## Proteus mirabilis Chorismate synthase (aroC)

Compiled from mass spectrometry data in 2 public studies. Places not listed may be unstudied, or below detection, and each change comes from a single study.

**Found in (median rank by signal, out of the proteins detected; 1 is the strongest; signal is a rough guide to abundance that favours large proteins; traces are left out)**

biofilm (Proteus mirabilis with Escherichia coli) | #740 of 5300 (1 study)
biofilm (Proteus mirabilis with Escherichia coli with Enterococcus faecalis) | #810 of 5700 (1 study)
biofilm (Proteus mirabilis with Enterococcus faecalis) | #830 of 5000 (1 study)
cultured cells | #870 of 1700 (1 study)